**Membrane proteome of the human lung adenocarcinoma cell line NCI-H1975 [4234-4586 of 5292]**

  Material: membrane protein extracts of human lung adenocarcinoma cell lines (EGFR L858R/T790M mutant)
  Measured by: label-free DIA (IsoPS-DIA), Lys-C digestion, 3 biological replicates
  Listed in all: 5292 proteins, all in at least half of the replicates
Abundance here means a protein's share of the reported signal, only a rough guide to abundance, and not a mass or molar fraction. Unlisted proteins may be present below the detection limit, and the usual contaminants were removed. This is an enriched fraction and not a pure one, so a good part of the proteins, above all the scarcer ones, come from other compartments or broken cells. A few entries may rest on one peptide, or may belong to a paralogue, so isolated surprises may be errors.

rank	gene	description	abundance (ppm)	seen in
4234	CHD2	Chromodomain-helicase-DNA-binding protein 2	10	3/3
4235	TRIM13	E3 ubiquitin-protein ligase TRIM13	10	3/3
4236	CDC42BPG	Serine/threonine-protein kinase MRCK gamma	10	3/3
4237	NNMT	Nicotinamide N-methyltransferase	10	3/3
4238	MBD1	Methyl-CpG-binding domain protein 1	10	3/3
4239	DDRGK1	DDRGK domain-containing protein 1	10	3/3
4240	LIN54	Protein lin-54 homolog	10	3/3
4241	SH3GLB1	Endophilin-B1	10	3/3
4242	ACADS	Short-chain specific acyl-CoA dehydrogenase, mitochondrial	10	3/3
4243	TRIM5	Tripartite motif-containing protein 5	10	3/3
4244	PHLDA3	Pleckstrin homology-like domain family A member 3	10	3/3
4245	OPN3	Opsin-3	10	3/3
4246	CWF19L1	CWF19-like protein 1	10	3/3
4247	ALG14	UDP-N-acetylglucosamine transferase subunit ALG14	10	3/3
4248	NUCKS1	Nuclear ubiquitous casein and cyclin-dependent kinase substrate 1	10	2/3
4249	PSMD5	26S proteasome non-ATPase regulatory subunit 5	10	3/3
4250	VPS13B	Intermembrane lipid transfer protein VPS13B	10	3/3
4251	LIMD1	LIM domain-containing protein 1	9.9	3/3
4252	IRAK1	Interleukin-1 receptor-associated kinase 1	9.9	3/3
4253	ATP6V0A4	V-type proton ATPase 116 kDa subunit a 4	9.9	2/3
4254	ATP5PF	ATP synthase peripheral stalk subunit F6, mitochondrial	9.9	2/3
4255	KIFC1	Kinesin-like protein KIFC1	9.9	3/3
4256	PANK4	4'-phosphopantetheine phosphatase	9.9	3/3
4257	MICOS13	MICOS complex subunit MIC13	9.9	3/3
4258	C6orf89	Bombesin receptor-activated protein C6orf89	9.9	2/3
4259	SNRNP27	U4/U6.U5 small nuclear ribonucleoprotein 27 kDa protein	9.8	3/3
4260	DIPK1A	Divergent protein kinase domain 1A	9.8	3/3
4261	PDPR	Pyruvate dehydrogenase phosphatase regulatory subunit, mitochondrial	9.8	3/3
4262	GSTM3	Glutathione S-transferase Mu 3	9.8	3/3
4263	WDR37	WD repeat-containing protein 37	9.8	3/3
4264	DENND2B	DENN domain-containing protein 2B	9.8	3/3
4265	GUCD1	Protein GUCD1	9.8	3/3
4266	ZFYVE21	Zinc finger FYVE domain-containing protein 21	9.8	3/3
4267	PGAM5	Serine/threonine-protein phosphatase PGAM5, mitochondrial	9.8	3/3
4268	ASAP1	Arf-GAP with SH3 domain, ANK repeat and PH domain-containing protein 1	9.8	3/3
4269	TENM4	Teneurin-4	9.8	3/3
4270	MON1B	Vacuolar fusion protein MON1 homolog B	9.8	3/3
4271	GPR89A/GPR89B	Golgi pH regulator A	9.8	3/3
4272	TMSB4X	Thymosin beta-4	9.8	3/3
4273	POMGNT2	Protein O-linked-mannose beta-1,4-N-acetylglucosaminyltransferase 2	9.8	3/3
4274	AFAP1	Actin filament-associated protein 1	9.8	3/3
4275	CORO1A	Coronin-1A	9.7	3/3
4276	DNAJC8	DnaJ homolog subfamily C member 8	9.7	3/3
4277	CENPF	Centromere protein F	9.7	3/3
4278	IFIT1	Antiviral innate immune response effector IFIT1	9.7	3/3
4279	RBBP6	E3 ubiquitin-protein ligase RBBP6	9.7	3/3
4280	LYPLAL1	Lysophospholipase-like protein 1	9.7	3/3
4281	KIF1B	Kinesin-like protein KIF1B	9.7	3/3
4282	CETN1	Centrin-1	9.7	3/3
4283	AKAP8	A-kinase anchor protein 8	9.7	3/3
4284	BUB1	Mitotic checkpoint serine/threonine-protein kinase BUB1	9.7	3/3
4285	MFF	Mitochondrial fission factor	9.7	3/3
4286	SRRM1	Serine/arginine repetitive matrix protein 1	9.7	3/3
4287	TGFB2	Transforming growth factor beta-2 proprotein	9.6	3/3
4288	DISP2	Protein dispatched homolog 2	9.6	2/3
4289	HSPA14	Heat shock 70 kDa protein 14	9.6	3/3
4290	RAPGEF1	Rap guanine nucleotide exchange factor 1	9.6	3/3
4291	CAT	Catalase	9.6	3/3
4292	RAB4B	Ras-related protein Rab-4B	9.6	3/3
4293	ZSWIM2	E3 ubiquitin-protein ligase ZSWIM2	9.6	3/3
4294	USP8	Ubiquitin carboxyl-terminal hydrolase 8	9.6	3/3
4295	SNRPC	U1 small nuclear ribonucleoprotein C	9.6	3/3
4296	PDZD8	PDZ domain-containing protein 8	9.6	3/3
4297	SLC25A52/SLC25A51	Mitochondrial nicotinamide adenine dinucleotide transporter SLC25A52	9.6	3/3
4298	PPP1R37	Protein phosphatase 1 regulatory subunit 37	9.6	3/3
4299	EPB41L4A	Band 4.1-like protein 4A	9.6	3/3
4300	PDCL3	Phosducin-like protein 3	9.5	3/3
4301	STXBP1	Syntaxin-binding protein 1	9.5	3/3
4302	TMEM94	Transmembrane protein 94	9.5	3/3
4303	WDR55	WD repeat-containing protein 55	9.5	3/3
4304	EHHADH	Peroxisomal bifunctional enzyme	9.5	3/3
4305	EPN3	Epsin-3	9.5	3/3
4306	ACAD8	Isobutyryl-CoA dehydrogenase, mitochondrial	9.5	3/3
4307	TDRKH	Tudor and KH domain-containing protein	9.5	3/3
4308	OSBPL1A	Oxysterol-binding protein-related protein 1	9.5	3/3
4309	ARMC9	LisH domain-containing protein ARMC9	9.5	3/3
4310	SEMA3C	Semaphorin-3C	9.5	3/3
4311	PKMYT1	Membrane-associated tyrosine- and threonine-specific cdc2-inhibitory kinase	9.5	3/3
4312	SLC25A15	Mitochondrial ornithine transporter 1	9.5	3/3
4313	ERICH5	Glutamate-rich protein 5	9.5	3/3
4314	SDK2	Protein sidekick-2	9.5	3/3
4315	GOLT1A	Vesicle transport protein GOT1A	9.4	3/3
4316	RUFY1	RUN and FYVE domain-containing protein 1	9.4	3/3
4317	JRKL	Jerky protein homolog-like	9.4	3/3
4318	KRTCAP2	Dolichyl-diphosphooligosaccharide--protein glycosyltransferase subunit KCP2	9.4	3/3
4319	C11orf98	Uncharacterized protein C11orf98	9.4	3/3
4320	SSBP2/SSBP4/SSBP3	Single-stranded DNA-binding protein 2	9.4	3/3
4321	CHMP5	Charged multivesicular body protein 5	9.4	3/3
4322	B3GALT6	Beta-1,3-galactosyltransferase 6	9.4	3/3
4323	LYST	Lysosomal-trafficking regulator	9.4	3/3
4324	CHID1	Chitinase domain-containing protein 1	9.4	3/3
4325	NUFIP2	FMR1-interacting protein NUFIP2	9.4	3/3
4326	TMEM9	Proton-transporting V-type ATPase complex assembly regulator TMEM9	9.3	2/3
4327	BEND3	BEN domain-containing protein 3	9.3	3/3
4328	TCAF2	TRPM8 channel-associated factor 2	9.3	3/3
4329	HDAC2	Histone deacetylase 2	9.3	3/3
4330	FAM83A	Protein FAM83A	9.3	3/3
4331	SMC1B	Structural maintenance of chromosomes protein 1B	9.3	3/3
4332	ERN1	Serine/threonine-protein kinase/endoribonuclease IRE1	9.3	3/3
4333	ORMDL2	ORM1-like protein 2	9.3	3/3
4334	TIAM1	Rho guanine nucleotide exchange factor TIAM1	9.3	3/3
4335	PHF6	PHD finger protein 6	9.3	3/3
4336	TNK1	Non-receptor tyrosine-protein kinase TNK1	9.3	3/3
4337	MUL1	Mitochondrial ubiquitin ligase activator of NFKB 1	9.3	3/3
4338	ACAT2	Acetyl-CoA acetyltransferase, cytosolic	9.3	3/3
4339	KIF16B	Kinesin-like protein KIF16B	9.3	3/3
4340	TMEM131L	Transmembrane protein 131-like	9.3	3/3
4341	PHF14	PHD finger protein 14	9.3	3/3
4342	APOL3	Apolipoprotein L3	9.3	2/3
4343	LRRC1	Leucine-rich repeat-containing protein 1	9.3	3/3
4344	PLBD2	Putative phospholipase B-like 2	9.2	3/3
4345	SLC41A2	Solute carrier family 41 member 2	9.2	3/3
4346	HACD1	Very-long-chain (3R)-3-hydroxyacyl-CoA dehydratase 1	9.2	3/3
4347	RPA2	Replication protein A 32 kDa subunit	9.2	3/3
4348	SLC25A14	Brain mitochondrial carrier protein 1	9.2	3/3
4349	TYK2	Non-receptor tyrosine-protein kinase TYK2	9.2	3/3
4350	HINT1	Adenosine 5'-monophosphoramidase HINT1	9.2	3/3
4351	APOOL	MICOS complex subunit MIC27	9.1	3/3
4352	TSR3	18S rRNA aminocarboxypropyltransferase	9.1	3/3
4353	ANKRD13A	Ankyrin repeat domain-containing protein 13A	9.1	3/3
4354	ATP6V1G1	V-type proton ATPase subunit G 1	9.1	3/3
4355	PTMS	Parathymosin	9.1	2/3
4356	SEL1L3	Protein sel-1 homolog 3	9.1	3/3
4357	ASCC1	Activating signal cointegrator 1 complex subunit 1	9.1	3/3
4358	RPUSD2	Pseudouridylate synthase RPUSD2	9.1	3/3
4359	SYTL1	Synaptotagmin-like protein 1	9.1	3/3
4360	HSF1	Heat shock factor protein 1	9.1	3/3
4361	TMEM59	Transmembrane protein 59	9.1	3/3
4362	MPV17	Mitochondrial inner membrane protein Mpv17	9.1	3/3
4363	UBASH3B	Ubiquitin-associated and SH3 domain-containing protein B	9.1	3/3
4364	TMEM233	Transmembrane protein 233	9.1	2/3
4365	PRKAG2	5'-AMP-activated protein kinase subunit gamma-2	9	3/3
4366	CLEC7A	C-type lectin domain family 7 member A	9	3/3
4367	TMPPE	Transmembrane protein with metallophosphoesterase domain	9	3/3
4368	PLXNB1	Plexin-B1	9	3/3
4369	MDC1	Mediator of DNA damage checkpoint protein 1	9	3/3
4370	ADSS1	Adenylosuccinate synthetase isozyme 1	9	3/3
4371	RPS6KA5	Ribosomal protein S6 kinase alpha-5	9	3/3
4372	PNPO	Pyridoxine-5'-phosphate oxidase	9	3/3
4373	EPM2AIP1	EPM2A-interacting protein 1	9	3/3
4374	MFAP3L/MFAP3	Microfibrillar-associated protein 3-like	9	3/3
4375	ATP1A3	Sodium/potassium-transporting ATPase subunit alpha-3	9	3/3
4376	ARAP1	Arf-GAP with Rho-GAP domain, ANK repeat and PH domain-containing protein 1	8.9	2/3
4377	SLC22A23	Solute carrier family 22 member 23	8.9	3/3
4378	ST3GAL1	CMP-N-acetylneuraminate-beta-galactosamide-alpha-2,3-sialyltransferase 1	8.9	2/3
4379	B4GALT3	Beta-1,4-galactosyltransferase 3	8.9	3/3
4380	PFKFB2	6-phosphofructo-2-kinase/fructose-2,6-bisphosphatase 2	8.9	3/3
4381	EIF2D	Eukaryotic translation initiation factor 2D	8.9	3/3
4382	PLCD1	1-phosphatidylinositol 4,5-bisphosphate phosphodiesterase delta-1	8.9	3/3
4383	KLC2	Kinesin light chain 2	8.9	3/3
4384	ARHGEF1	Rho guanine nucleotide exchange factor 1	8.9	3/3
4385	STRIP1	Striatin-interacting protein 1	8.9	3/3
4386	POLA1	DNA polymerase alpha catalytic subunit	8.9	3/3
4387	ARFGAP2	ADP-ribosylation factor GTPase-activating protein 2	8.9	3/3
4388	PLXNA2	Plexin-A2	8.9	3/3
4389	DDX19B	ATP-dependent RNA helicase DDX19B	8.9	3/3
4390	B3GNT3	N-acetyllactosaminide beta-1,3-N-acetylglucosaminyltransferase 3	8.9	3/3
4391	MED20	Mediator of RNA polymerase II transcription subunit 20	8.9	3/3
4392	LMO7	LIM domain only protein 7	8.8	3/3
4393	XXYLT1	Xyloside xylosyltransferase 1	8.8	3/3
4394	ARVCF	Splicing regulator ARVCF	8.8	3/3
4395	DOP1B	Protein DOP1B	8.8	3/3
4396	LAMA3	Laminin subunit alpha-3	8.8	3/3
4397	TMEM131	Transmembrane protein 131	8.8	3/3
4398	TRAPPC6B	Trafficking protein particle complex subunit 6B	8.8	3/3
4399	ATF6	Cyclic AMP-dependent transcription factor ATF-6 alpha	8.8	2/3
4400	LACTB	Serine beta-lactamase-like protein LACTB, mitochondrial	8.8	3/3
4401	TAMM41	Phosphatidate cytidylyltransferase, mitochondrial	8.8	3/3
4402	CYP7B1	Cytochrome P450 7B1	8.8	3/3
4403	PROM1	Prominin-1	8.8	2/3
4404	TAF9B	Transcription initiation factor TFIID subunit 9B	8.8	3/3
4405	FAM133B/FAM133A	Protein FAM133B	8.8	3/3
4406	MYO5C	Unconventional myosin-Vc	8.8	3/3
4407	TOM1	Target of Myb1 membrane trafficking protein	8.8	2/3
4408	LDLRAP1	Low density lipoprotein receptor adapter protein 1	8.8	3/3
4409	SLC2A8	Solute carrier family 2, facilitated glucose transporter member 8	8.7	3/3
4410	STAT2	Signal transducer and activator of transcription 2	8.7	3/3
4411	RBFOX2/RBFOX1	RNA binding protein fox-1 homolog 2	8.7	3/3
4412	ARHGAP8	Rho GTPase-activating protein 8	8.7	3/3
4413	POP7	Ribonuclease P protein subunit p20	8.7	2/3
4414	USP20	Ubiquitin carboxyl-terminal hydrolase 20	8.7	3/3
4415	RAB11FIP1	Rab11 family-interacting protein 1	8.7	3/3
4416	SLC25A21	Mitochondrial 2-oxodicarboxylate carrier	8.6	2/3
4417	TXNRD2	Thioredoxin reductase 2, mitochondrial	8.6	3/3
4418	BAZ2A	Bromodomain adjacent to zinc finger domain protein 2A	8.6	3/3
4419	MT-CO1	Cytochrome c oxidase subunit 1	8.6	3/3
4420	ANKMY2	Ankyrin repeat and MYND domain-containing protein 2	8.6	3/3
4421	TRMT61B	tRNA (adenine(58)-N(1))-methyltransferase, mitochondrial	8.6	3/3
4422	SNF8	Vacuolar-sorting protein SNF8	8.6	3/3
4423	TMEM63A	Mechanosensitive cation channel TMEM63A	8.6	3/3
4424	CDKN2AIP	CDKN2A-interacting protein	8.6	3/3
4425	RPP38	Ribonuclease P protein subunit p38	8.6	3/3
4426	QRSL1	Glutamyl-tRNA(Gln) amidotransferase subunit A, mitochondrial	8.6	3/3
4427	PCDH1	Protocadherin-1	8.6	3/3
4428	ARSD	Arylsulfatase D	8.6	3/3
4429	NIPA2	Magnesium transporter NIPA2	8.6	3/3
4430	PPM1H	Protein phosphatase 1H	8.6	3/3
4431	USP36	Ubiquitin carboxyl-terminal hydrolase 36	8.6	3/3
4432	CUL3	Cullin-3	8.5	3/3
4433	MRPL9	Large ribosomal subunit protein bL9m	8.5	3/3
4434	ERCC4	DNA repair endonuclease XPF	8.5	3/3
4435	ENOPH1	Enolase-phosphatase E1	8.5	3/3
4436	FNTB	Protein farnesyltransferase subunit beta	8.5	3/3
4437	TACC1	Transforming acidic coiled-coil-containing protein 1	8.5	3/3
4438	MRPL28	Large ribosomal subunit protein bL28m	8.5	2/3
4439	SLC22A4	Solute carrier family 22 member 4	8.5	3/3
4440	BID	BH3-interacting domain death agonist	8.5	3/3
4441	SHANK2	SH3 and multiple ankyrin repeat domains protein 2	8.5	2/3
4442	FAM83H	Protein FAM83H	8.5	3/3
4443	CLCN5	H(+)/Cl(-) exchange transporter 5	8.5	3/3
4444	TUBGCP5	Gamma-tubulin complex component 5	8.5	3/3
4445	NEMF	Ribosome quality control complex subunit NEMF	8.4	3/3
4446	BECN1	Beclin-1	8.4	3/3
4447	TMEM245	Transmembrane protein 245	8.4	3/3
4448	GLUL	Glutamine synthetase	8.4	3/3
4449	PGLS	6-phosphogluconolactonase	8.4	3/3
4450	HJURP	Holliday junction recognition protein	8.4	3/3
4451	VCAN	Versican core protein	8.4	3/3
4452	CDC123	Translation initiation factor eIF2 assembly protein	8.3	3/3
4453	SLC12A9	Solute carrier family 12 member 9	8.3	3/3
4454	WDR70	WD repeat-containing protein 70	8.3	3/3
4455	ZDHHC6	Palmitoyltransferase ZDHHC6	8.3	3/3
4456	COBL	Protein cordon-bleu	8.3	3/3
4457	VPS25	Vacuolar protein-sorting-associated protein 25	8.3	3/3
4458	RHOT1	Mitochondrial Rho GTPase 1	8.3	3/3
4459	CDS2	Phosphatidate cytidylyltransferase 2	8.3	3/3
4460	MYO19	Unconventional myosin-XIX	8.3	3/3
4461	SUCO	SUN domain-containing ossification factor	8.3	3/3
4462	NADK2	NAD kinase 2, mitochondrial	8.3	3/3
4463	COL18A1	Collagen alpha-1(XVIII) chain	8.2	3/3
4464	NCDN	Neurochondrin	8.2	3/3
4465	FLAD1	FAD synthase	8.2	3/3
4466	GALNT11	Polypeptide N-acetylgalactosaminyltransferase 11	8.2	3/3
4467	IQGAP2	Ras GTPase-activating-like protein IQGAP2	8.2	3/3
4468	PLEKHG1	Pleckstrin homology domain-containing family G member 1	8.2	3/3
4469	XPOT	Exportin-T	8.2	3/3
4470	WAPL	Wings apart-like protein homolog	8.2	3/3
4471	PYM1	Partner of Y14 and mago	8.2	3/3
4472	ZDHHC7	Palmitoyltransferase ZDHHC7	8.2	3/3
4473	NEK6	Serine/threonine-protein kinase Nek6	8.2	3/3
4474	BTN3A3	Butyrophilin subfamily 3 member A3	8.2	3/3
4475	MRPS11	Small ribosomal subunit protein uS11m	8.2	3/3
4476	ATP7B	Copper-transporting ATPase 2	8.2	2/3
4477	MAN2A2	Alpha-mannosidase 2x	8.2	3/3
4478	EXT1	Exostosin-1	8.2	3/3
4479	AKAP10	A-kinase anchor protein 10, mitochondrial	8.1	3/3
4480	APOE	Apolipoprotein E	8.1	3/3
4481	SLC10A7	Sodium/bile acid cotransporter 7	8.1	3/3
4482	GJB3	Gap junction beta-3 protein	8.1	3/3
4483	COG6	Conserved oligomeric Golgi complex subunit 6	8.1	3/3
4484	UTP25	U3 small nucleolar RNA-associated protein 25 homolog	8.1	3/3
4485	RIOX2	Ribosomal oxygenase 2	8.1	3/3
4486	CDCA8	Borealin	8.1	3/3
4487	IQCH	IQ domain-containing protein H	8.1	3/3
4488	ARHGAP17	Rho GTPase-activating protein 17	8.1	3/3
4489	MAP7	Ensconsin	8.1	3/3
4490	SEC61B	Protein transport protein Sec61 subunit beta	8	3/3
4491	GABARAP	Gamma-aminobutyric acid receptor-associated protein	8	3/3
4492	OS9	Protein OS-9	8	3/3
4493	RBM19	Probable RNA-binding protein 19	8	3/3
4494	NFATC2IP	NFATC2-interacting protein	8	3/3
4495	RBM15	RNA-binding protein 15	8	3/3
4496	MTNAP1	Mitochondrial nucleoid-associated protein 1	8	3/3
4497	HDDC2	5'-deoxynucleotidase HDDC2	8	2/3
4498	HAS2	Hyaluronan synthase 2	8	3/3
4499	SWAP70	Switch-associated protein 70	8	3/3
4500	MAPK14	Mitogen-activated protein kinase 14	8	3/3
4501	PHKG2	Phosphorylase b kinase gamma catalytic chain, liver/testis isoform	8	3/3
4502	MAP2K4	Dual specificity mitogen-activated protein kinase kinase 4	7.9	3/3
4503	UBE2G2	Ubiquitin-conjugating enzyme E2 G2	7.9	3/3
4504	STK11	Serine/threonine-protein kinase STK11	7.9	3/3
4505	LY75	Lymphocyte antigen 75	7.9	3/3
4506	POMGNT1	Protein O-linked-mannose beta-1,2-N-acetylglucosaminyltransferase 1	7.9	3/3
4507	RDH14	Retinol dehydrogenase 14	7.9	3/3
4508	SPATS2	Spermatogenesis-associated serine-rich protein 2	7.9	3/3
4509	GLRX5	Glutaredoxin-related protein 5, mitochondrial	7.9	3/3
4510	OSBPL11	Oxysterol-binding protein-related protein 11	7.9	3/3
4511	SPRY1	Protein sprouty homolog 1	7.9	3/3
4512	PYROXD1	Pyridine nucleotide-disulfide oxidoreductase domain-containing protein 1	7.9	2/3
4513	ARAP3	Arf-GAP with Rho-GAP domain, ANK repeat and PH domain-containing protein 3	7.8	3/3
4514	EDEM3	ER degradation-enhancing alpha-mannosidase-like protein 3	7.8	3/3
4515	SLC5A10	Sodium/mannose cotransporter SLC5A10	7.8	3/3
4516	ARFGAP3	ADP-ribosylation factor GTPase-activating protein 3	7.8	3/3
4517	SLC39A9	Zinc transporter ZIP9	7.8	3/3
4518	NELFA	Negative elongation factor A	7.8	3/3
4519	ZPR1	Zinc finger protein ZPR1	7.8	3/3
4520	JOSD1	Josephin-1	7.8	3/3
4521	COQ8B	Atypical kinase COQ8B, mitochondrial	7.8	3/3
4522	MTPN	Myotrophin	7.8	3/3
4523	LRPAP1	Alpha-2-macroglobulin receptor-associated protein	7.7	3/3
4524	TSHR	Thyrotropin receptor	7.7	3/3
4525	DGLUCY	D-glutamate cyclase, mitochondrial	7.7	3/3
4526	TOX3/TOX4/TOX	TOX high mobility group box family member 3	7.7	3/3
4527	TIMM23/TIMM23B	Mitochondrial import inner membrane translocase subunit Tim23	7.7	3/3
4528	RUSF1	RUS family member 1	7.7	3/3
4529	NEK7	Serine/threonine-protein kinase Nek7	7.7	3/3
4530	MRAS	Ras-related protein M-Ras	7.7	3/3
4531	NOA1	Nitric oxide-associated protein 1	7.7	3/3
4532	DAGLA	Diacylglycerol lipase-alpha	7.6	3/3
4533	ADGRF5	Adhesion G protein-coupled receptor F5	7.6	3/3
4534	PARS2	Probable proline--tRNA ligase, mitochondrial	7.6	3/3
4535	COX15	Heme A synthase COX15	7.6	3/3
4536	PEX6	Peroxisomal ATPase PEX6	7.6	3/3
4537	VPS8	Vacuolar protein sorting-associated protein 8 homolog	7.6	3/3
4538	TXNDC11	Thioredoxin domain-containing protein 11	7.6	2/3
4539	RAB15	Ras-related protein Rab-15	7.6	3/3
4540	ACER3	Alkaline ceramidase 3	7.6	3/3
4541	MINPP1	Multiple inositol polyphosphate phosphatase 1	7.6	3/3
4542	OMA1	Metalloendopeptidase OMA1, mitochondrial	7.6	3/3
4543	GDAP2	Ganglioside-induced differentiation-associated protein 2	7.6	3/3
4544	SEC11C	Signal peptidase complex catalytic subunit SEC11C	7.5	3/3
4545	THNSL1	Threonine synthase-like 1	7.5	3/3
4546	EIF3F	Eukaryotic translation initiation factor 3 subunit F	7.5	3/3
4547	NQO1	NAD(P)H dehydrogenase [quinone] 1	7.5	3/3
4548	SREBF1	Sterol regulatory element-binding protein 1	7.5	3/3
4549	USP22	Ubiquitin carboxyl-terminal hydrolase 22	7.5	2/3
4550	MBD3	Methyl-CpG-binding domain protein 3	7.5	3/3
4551	FTO	Alpha-ketoglutarate-dependent dioxygenase FTO	7.5	3/3
4552	GSK3B	Glycogen synthase kinase-3 beta	7.5	3/3
4553	SLC25A35	Solute carrier family 25 member 35	7.5	3/3
4554	COQ8A	Atypical kinase COQ8A, mitochondrial	7.4	3/3
4555	SLC9A6	Sodium/hydrogen exchanger 6	7.4	3/3
4556	SULT1A3/SULT1A4	Sulfotransferase 1A3	7.4	3/3
4557	MISP	Mitotic interactor and substrate of PLK1	7.4	3/3
4558	ODR4	Protein odr-4 homolog	7.4	3/3
4559	GLT8D1	Glycosyltransferase 8 domain-containing protein 1	7.4	3/3
4560	GPT2	Alanine aminotransferase 2	7.4	3/3
4561	MGAT2	Alpha-1,6-mannosyl-glycoprotein 2-beta-N-acetylglucosaminyltransferase	7.4	3/3
4562	PUS7L	Pseudouridylate synthase PUS7L	7.4	3/3
4563	TAF6L	TAF6-like RNA polymerase II p300/CBP-associated factor-associated factor 65 kDa subunit 6L	7.4	3/3
4564	PRKCE	Protein kinase C epsilon type	7.4	3/3
4565	SRSF4	Serine/arginine-rich splicing factor 4	7.4	3/3
4566	GNG7	Guanine nucleotide-binding protein G(I)/G(S)/G(O) subunit gamma-7	7.3	3/3
4567	MRPS12	Small ribosomal subunit protein uS12m	7.3	3/3
4568	MRPS2	Small ribosomal subunit protein uS2m	7.3	3/3
4569	MTFMT	Methionyl-tRNA formyltransferase, mitochondrial	7.3	3/3
4570	ELMO1	Engulfment and cell motility protein 1	7.3	3/3
4571	MAOA	Amine oxidase [flavin-containing] A	7.3	3/3
4572	CDK5RAP1	Mitochondrial tRNA methylthiotransferase CDK5RAP1	7.3	3/3
4573	A2ML1	Alpha-2-macroglobulin-like protein 1	7.3	2/3
4574	PCDH20	Protocadherin-20	7.3	2/3
4575	FN3KRP	Ketosamine-3-kinase	7.3	3/3
4576	GSK3A	Glycogen synthase kinase-3 alpha	7.3	3/3
4577	P3H2	Prolyl 3-hydroxylase 2	7.3	3/3
4578	FAT1	Protocadherin Fat 1	7.3	3/3
4579	TMEM11	Transmembrane protein 11, mitochondrial	7.2	3/3
4580	ST3GAL2	CMP-N-acetylneuraminate-beta-galactosamide-alpha-2,3-sialyltransferase 2	7.2	2/3
4581	HMCES	Abasic site processing protein HMCES	7.2	3/3
4582	SLC19A3	Thiamine transporter 2	7.2	3/3
4583	TIMELESS	Protein timeless homolog	7.2	3/3
4584	CMC1	COX assembly mitochondrial protein homolog	7.2	3/3
4585	QSER1	Glutamine and serine-rich protein 1	7.2	3/3
4586	CEP78	Centrosomal protein of 78 kDa	7.2	3/3